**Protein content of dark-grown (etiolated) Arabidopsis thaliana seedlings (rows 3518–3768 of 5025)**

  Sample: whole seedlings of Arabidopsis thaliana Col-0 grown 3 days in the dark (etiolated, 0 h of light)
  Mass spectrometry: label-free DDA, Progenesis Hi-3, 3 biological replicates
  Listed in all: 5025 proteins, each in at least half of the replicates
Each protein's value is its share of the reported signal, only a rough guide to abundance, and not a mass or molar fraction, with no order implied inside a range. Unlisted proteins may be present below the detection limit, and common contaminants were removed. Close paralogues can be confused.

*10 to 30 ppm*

| Symbol | Protein |
| --- | --- |
| 4CLL5 | Peroxisomal OPC-8:0-CoA ligase 1 |
| ABCB28 | ABC transporter B family member 28 |
| ACCT1 | Acetyl-CoA acetyltransferase 1 |
| AHL14 | AT-hook motif nuclear-localized protein 14 |
| AIPP3 | ASI1-immunoprecipitated protein 3 |
| AKHSDH2 | Bifunctional aspartokinase/homoserine dehydrogenase 2, chloroplastic |
| AMI1 | Amidase 1 |
| APR2 | 5'-adenylylsulfate reductase 2, chloroplastic |
| ASA1 | Anthranilate synthase alpha subunit 1, chloroplastic |
| ASB1 | Anthranilate synthase beta subunit 1, chloroplastic |
| ASE1 | Amidophosphoribosyltransferase 1, chloroplastic |
| At1g01350 | Zinc finger CCCH domain-containing protein 1 |
| At1g01630 | Putative polyphosphoinositide binding protein |
| At1g02890 | AAA+ ATPase domain-containing protein |
| At1g06550 | 3-hydroxyisobutyryl-CoA hydrolase-like protein 5 |
| At1g09390 | GDSL esterase/lipase At1g09390 |
| At1g10310 | NADPH-dependent pterin aldehyde reductase |
| At1g12010 | 1-aminocyclopropane-1-carboxylate oxidase 3 |
| At1g14300 | Protein HGH1 homolog |
| At1g15200 | Pinin/SDK/MemA protein domain-containing protein |
| At1g15470 | Serine-threonine kinase receptor-associated protein |
| At1g19370 | F18O14.9 |
| At1g19450 | Sugar transporter ERD6-like 4 |
| AT1G24560.1 |  |
| AT1G25260.1 |  |
| At1g30570 | Probable receptor-like protein kinase At1g30570 |
| At1g32220 | Uncharacterized protein At1g32220, chloroplastic |
| At1g33600 | Leucine-rich repeat (LRR) family protein |
| At1g47710 | Serpin-ZX |
| At1g47980 | Desiccation-like protein |
| At1g52780 | RING-type E3 ubiquitin transferase |
| At1g60970 | Coatomer subunit zeta-1 |
| At1g68185 | Ubiquitin-like superfamily protein |
| At1g79990 | Coatomer subunit beta'-1 |
| At2g18330 | AAA-type ATPase family protein |
| At2g18510 | Splicing factor 3B subunit 4 |
| At2g26230 | Uricase |
| At2g30170 | Probable protein phosphatase 2C 26 |
| At2g34460 | Uncharacterized protein At2g34460, chloroplastic |
| At2g37230 | Large ribosomal subunit protein mL102 (rPPR5) |
| At2g46780 | RRM domain-containing protein |
| At3g01930 | Major facilitator superfamily protein |
| AT3G07750.1 |  |
| At3g08610 | NADH dehydrogenase [ubiquinone] 1 alpha subcomplex subunit 1 |
| AT3G11950.1 |  |
| AT3G12480.1 |  |
| At3g16530 | Lectin-like protein At3g16530 |
| At3g19240 | Dem protein |
| At3g25545 | AT3g25550/MWL2_17 |
| At3g25680 | SLH domain protein |
| At3g43540 | Initiation factor 4F subunit (DUF1350) |
| At3g46100 | Histidine--tRNA ligase, chloroplastic/mitochondrial |
| At3g54130 | Ataxin-3 homolog |
| At3g56060 | Glucose-methanol-choline oxidoreductase N-terminal domain-containing protein |
| At4g01883 | Coenzyme Q-binding protein COQ10 START domain-containing protein |
| At4g02860 | Uncharacterized protein At4g02860 |
| At4g11040 | Probable protein phosphatase 2C 54 |
| At4g11175 | Translation initiation factor IF-1, chloroplastic |
| At4g13720 | Inosine triphosphate pyrophosphatase |
| At4g14930 | (thale cress) hypothetical protein |
| At4g17085 | Membrane lipoprotein |
| At4g18440 | Adenylosuccinate lyase |
| At4g20720 | GD3B |
| At4g22300 | Probable carboxylesterase SOBER1-like |
| At4g23860 | PHD finger protein-like protein |
| At4g24730 | Manganese-dependent ADP-ribose/CDP-alcohol diphosphatase |
| At4g26130 | AT4g26130/F20B18_240 |
| At4g28300 | Formin-like protein (DUF1421) |
| At4g28706 | PfkB-like carbohydrate kinase family protein |
| At4g28740 | LOW PSII ACCUMULATION-like protein |
| At4g29590 | S-adenosyl-L-methionine-dependent methyltransferases superfamily protein |
| AT4G29960.1 |  |
| At4g33540 | Metallo-beta-lactamase family protein |
| At4g34920 | Phosphatidylinositol-specific phospholipase C X domain-containing protein |
| At4g37660 | AT4g37660/F19F18_150 |
| AT4G39960.1 |  |
| At5g04710 | aspartyl aminopeptidase |
| At5g04885 | Uncharacterized protein At5g04885 |
| At5g05570 | V-SNARE coiled-coil homology domain-containing protein |
| At5g09300/At1g21400 | 2-oxoisovalerate dehydrogenase subunit alpha 2, mitochondrial |
| At5g10740 | Probable protein phosphatase 2C 69 |
| At5g13350 | (thale cress) hypothetical protein |
| At5g14150 | DUF642 domain-containing protein |
| At5g14680 | Adenine nucleotide alpha hydrolases-like superfamily protein |
| At5g15610 | Uncharacterized protein At5g15610 |
| At5g16120 | Serine aminopeptidase S33 domain-containing protein |
| At5g20130 | (thale cress) hypothetical protein |
| At5g20660 | Zn-dependent exopeptidases superfamily protein |
| AT5G25780.1 |  |
| At5g27430 | Signal peptidase complex subunit 3B |
| At5g27560 | DUF1995 domain protein, putative (DUF1995) |
| At5g44730 | (thale cress) hypothetical protein |
| At5g46420 | Uncharacterized protein At5g46420 |
| At5g48960 | HAD-superfamily hydrolase, subfamily IG, 5'-nucleotidase |
| At5g49930 | Uncharacterized protein At5g49930 |
| At5g55610 | Isopentenyl-diphosphate delta-isomerase |
| At5g58100 | Transmembrane protein |
| AT5G58210.1 |  |
| At5g61310 | Probable cytochrome c oxidase subunit 5C-3 |
| At5g63180 | Probable pectate lyase 22 |
| AT5G63620.1 |  |
| At5g64180 | Tropomyosin |
| At5g66290 | BLOC-1-related complex subunit 5 |
| ATAB2 | Protein TAB2 homolog, chloroplastic |
| AVT6A | Amino acid transporter AVT6A |
| BLOS2 | Biogenesis of lysosome-related organelles complex 1 subunit 2 |
| BPG2 | GTP-binding protein BRASSINAZOLE INSENSITIVE PALE GREEN 2, chloroplastic |
| BZIP30 | bZIP transcription factor 30 |
| CALS9 | Callose synthase 9 |
| CBP20 | Nuclear cap-binding protein subunit 2 |
| CHUP1 | Protein CHUP1, chloroplastic |
| CIPK26 | CBL-interacting serine/threonine-protein kinase 26 |
| CK1 | Probable choline kinase 1 |
| CKA4 | Casein kinase II subunit alpha-4, chloroplastic |
| CM1 | Chorismate mutase 1, chloroplastic |
| CML19 | Calcium-binding protein CML19 |
| COV1 | Protein CONTINUOUS VASCULAR RING 1 |
| CPK13/CPK14 | Calcium-dependent protein kinase 13 |
| CPSF73-I | Cleavage and polyadenylation specificity factor subunit 3-I |
| CWINV3 | Beta-fructofuranosidase, insoluble isoenzyme CWINV3 |
| CYP26-2 | Peptidyl-prolyl cis-trans isomerase CYP26-2, chloroplastic |
| CYP28 | Peptidyl-prolyl cis-trans isomerase CYP28, chloroplastic |
| CYP71B2 | Cytochrome P450 71B2 |
| CYP97C1 | Carotene epsilon-monooxygenase, chloroplastic |
| DHS1 | Phospho-2-dehydro-3-deoxyheptonate aldolase 1, chloroplastic |
| DSP4 | Phosphoglucan phosphatase DSP4, chloroplastic |
| ECI3 | Enoyl-CoA delta isomerase 3 |
| EIN2 | Ethylene-insensitive protein 2 |
| EMB1187 | Probable ethanolamine kinase |
| ENP1 | Bystin |
| F6'H2/F6'H1 | Feruloyl CoA ortho-hydroxylase 2 |
| FATA2 | Oleoyl-acyl carrier protein thioesterase 2, chloroplastic |
| FC2 | Ferrochelatase-2, chloroplastic |
| FD2 | Ferredoxin-2, chloroplastic |
| FDC2 | Ferredoxin C 2, chloroplastic |
| FIPS5 | FIP1[V]-like protein |
| FKBP20-2 | Peptidyl-prolyl cis-trans isomerase FKBP20-2, chloroplastic |
| FLN1 | Fructokinase-like 1, chloroplastic |
| FTIP4/FTIP3 | FT-interacting protein 4 |
| FTRC | Ferredoxin-thioredoxin reductase catalytic chain, chloroplastic |
| FZL | Probable transmembrane GTPase FZO-like, chloroplastic |
| GAT1_2.1 | Putative glutamine amidotransferase GAT1_2.1 |
| GCD1 | Small ribosomal subunit protein mS75 |
| GTE4 | Transcription factor GTE4 |
| HDT1 | Histone deacetylase HDT1 |
| HIR1 | Hypersensitive-induced response protein 1 |
| HMGCL | Hydroxymethylglutaryl-CoA lyase, mitochondrial |
| HPD | 4-hydroxyphenylpyruvate dioxygenase |
| ICR2 | Interactor of constitutive active ROPs 2, chloroplastic |
| IMPA3 | Importin subunit alpha-3 |
| IPK2a | Inositol polyphosphate multikinase alpha |
| IRX10L | Probable beta-1,4-xylosyltransferase IRX10L |
| ITPK4 | Inositol 1,3,4-trisphosphate 5/6-kinase 4 |
| KIN7C/KIN7L | Kinesin-like protein KIN-7C, mitochondrial |
| KUA1 | Transcription factor KUA1 |
| LON1/LON3/LON4 | Lon protease homolog 1, mitochondrial |
| LON2 | Lon protease homolog 2, peroxisomal |
| LPA3 | Protein LPA3 |
| LRX2/LRX1 | Leucine-rich repeat extensin-like protein 2 |
| MAP2B | Methionine aminopeptidase 2B |
| MEMB11 | Membrin-11 |
| MENB | 1,4-dihydroxy-2-naphthoyl-CoA synthase, peroxisomal |
| MFDX1 | Adrenodoxin-like protein 1, mitochondrial |
| MIOX2 | Inositol oxygenase 2 |
| MNS3 | Mannosyl-oligosaccharide 1,2-alpha-mannosidase MNS3 |
| NAPRT1/NAPRT2 | Nicotinate phosphoribosyltransferase 1 |
| NDB1 | External alternative NAD(P)H-ubiquinone oxidoreductase B1, mitochondrial |
| ndhH | NAD(P)H-quinone oxidoreductase subunit H, chloroplastic |
| NFS2 | Cysteine desulfurase 1, chloroplastic |
| NIA2 | Nitrate reductase [NADH] 2 |
| NIC3 | Nicotinamidase 3 |
| NPSN11 | Novel plant SNARE 11 |
| NRT2.7 | High affinity nitrate transporter 2.7 |
| NUP54 | Nuclear pore complex protein NUP54 |
| NUP85 | Nuclear pore complex protein NUP85 |
| OBGL | GTP-binding protein OBGC, chloroplastic |
| PAL4 | Phenylalanine ammonia-lyase 4 |
| PDC3 | Pyruvate decarboxylase 3 |
| PDIL5-4 | Protein disulfide-isomerase 5-4 |
| PECT1 | Ethanolamine-phosphate cytidylyltransferase |
| PELPK1 | Protein PELPK1 |
| PGL2 | Probable 6-phosphogluconolactonase 2 |
| PGL4 | Probable 6-phosphogluconolactonase 4 |
| PNM1 | Small ribosomal subunit protein mL104 (rPPR9) |
| PP2A3 | Serine/threonine-protein phosphatase PP2A-3 catalytic subunit |
| PPCS1/PPCS2 | Phosphopantothenate--cysteine ligase 1 |
| PPD2 | PsbP domain-containing protein 2, chloroplastic |
| PPR336/At1g11630 | Small ribosomal subunit protein mS86 (rPPR1) |
| PREP2 | Presequence protease 2, chloroplastic/mitochondrial |
| PRFB1 | Peptide chain release factor PrfB1, chloroplastic |
| PRP40A | Pre-mRNA-processing protein 40A |
| PRR1 | Pinoresinol reductase 1 |
| PRS2 | Ribose-phosphate pyrophosphokinase 2, chloroplastic |
| PSAK | Photosystem I reaction center subunit psaK, chloroplastic |
| PTAC2 | Pentatricopeptide repeat-containing protein At1g74850, chloroplastic |
| PTST | Protein PTST homolog 3, chloroplastic |
| PUX2 | Plant UBX domain-containing protein 2 |
| PXG1 | Peroxygenase 1 |
| PYL1 | Abscisic acid receptor PYL1 |
| QCT | Glutaminyl-peptide cyclotransferase |
| QPT | Nicotinate-nucleotide pyrophosphorylase [carboxylating], chloroplastic |
| QSOX1/QSOX2 | Sulfhydryl oxidase 1 |
| RABA5E | Ras-related protein RABA5e |
| RER3 | Protein RETICULATA-RELATED 3, chloroplastic |
| RH21 | DEAD-box ATP-dependent RNA helicase 21 |
| RLF | Cytochrome b5 domain-containing protein RLF |
| RLPH2/At3g09960 | Tyrosine-protein phosphatase RLPH2 |
| RPI1 | Probable ribose-5-phosphate isomerase 1 |
| RPL35B/RPL35C/RPL35D | Large ribosomal subunit protein uL29y |
| RPN1B | 26S proteasome non-ATPase regulatory subunit 2 homolog B |
| RPP3A | Large ribosomal subunit protein P3z |
| RPS10C | Small ribosomal subunit protein eS10x |
| rps19 | Small ribosomal subunit protein uS19c |
| rps4 | Small ribosomal subunit protein uS4c |
| RPS9 | Small ribosomal subunit protein uS9c |
| RRP6L2 | Protein RRP6-like 2 |
| RSA1 | Protein SHORT ROOT IN SALT MEDIUM 1 |
| RTNLB8 | Reticulon-like protein B8 |
| SAE2 | SUMO-activating enzyme subunit 2 |
| SEC10a | Exocyst complex component SEC10a |
| SEC3A | Exocyst complex component SEC3A |
| SIK1 | Serine/threonine-protein kinase 1 |
| SNAP33 | SNAP25 homologous protein SNAP33 |
| SOT17 | Cytosolic sulfotransferase 17 |
| SQS1 | Squalene synthase 1 |
| SRF7 | Protein STRUBBELIG-RECEPTOR FAMILY 7 |
| STR9 | Rhodanese-like domain-containing protein 9, chloroplastic |
| SUS3/SUS4/SUS1 | Sucrose synthase 3 |
| SWEET11 | Bidirectional sugar transporter SWEET11 |
| SYP32 | Syntaxin-32 |
| THE1 | Receptor-like protein kinase THESEUS 1 |
| TIM13 | Mitochondrial import inner membrane translocase subunit TIM13 |
| TIM17-2 | Mitochondrial import inner membrane translocase subunit TIM17-2 |
| TOL5 | TOM1-like protein 5 |
| TOM2AH1 | Tetraspanin-20 |
| TON1A | Protein TONNEAU 1a |
| TT10 | Laccase-15 |
| UBP1A | Oligouridylate-binding protein 1A |
| UBP24 | Ubiquitin carboxyl-terminal hydrolase 24 |
| UGE3 | Bifunctional UDP-glucose 4-epimerase and UDP-xylose 4-epimerase 3 |
| UGT73B2 | UDP-glucosyl transferase 73B2 |
| UROS | Uroporphyrinogen-III synthase, chloroplastic |
| VPS45 | Vacuolar protein sorting-associated protein 45 homolog |
| VPS53 | Vacuolar protein sorting-associated protein 53 A |
| WIT1 | WPP domain-interacting tail-anchored protein 1 |
| WRKY4/WRKY3 | Probable WRKY transcription factor 4 |
| XRN4 | 5'-3' exoribonuclease 4 |
| XTH15 | Xyloglucan endotransglucosylase/hydrolase protein 15 |
| XTH31 | Xyloglucan endotransglucosylase/hydrolase protein 31 |
| XXT5 | Probable xyloglucan 6-xylosyltransferase 5 |
| ZHD5 | Zinc-finger homeodomain protein 5 |